# Vps53 Vacuolar protein sorting-associated protein 53 homolog, Drosophila melanogaster [Q9VQY8]

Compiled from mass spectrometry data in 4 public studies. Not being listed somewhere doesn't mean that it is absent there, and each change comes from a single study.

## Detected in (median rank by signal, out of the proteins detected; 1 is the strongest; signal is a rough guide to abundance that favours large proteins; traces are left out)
S2R+ cells — #1800 of 4200 (1 study)

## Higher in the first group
dissected guts of adult male Drosophila melanogaster; P. entomophila infection (16 h) vs uninfected: quantified only in male 16 h infected (n=5)

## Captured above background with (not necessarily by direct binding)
anti-GFP pull-downs from salivary glands of third instar Drosophila melanogaster larvae; MIM-Emerald pull-down vs yw control pull-down: 4x (n=4)
streptavidin pull-downs from testes lysates of Drosophila expressing GFP nanobody-TurboID; Cmb:GFP with GFP nanobody-TurboID vs flies without Cmb:GFP: 3.2x (n=3)